Putative acetyltransferase (BT_4506) in Bacteroides thetaiotaomicron

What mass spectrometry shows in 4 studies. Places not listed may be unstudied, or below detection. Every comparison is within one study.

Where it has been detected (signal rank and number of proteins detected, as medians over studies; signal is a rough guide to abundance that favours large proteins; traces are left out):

cultured cells — rank 960 of 1900 (4 studies, 930 to 1500)
cultured cells (Bacteroides thetaiotaomicron with Agathobacter rectalis) — rank 1000 of 2000 (1 study)

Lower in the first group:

whole cells of Bacteroides thetaiotaomicron VPI-5482 | BT1221 (G6PDH) deletion vs wild type | 1.6× (n=6)
whole cells of Bacteroides thetaiotaomicron VPI-5482 | rokA (glucokinase) deletion vs wild type | 1.7× (n=5)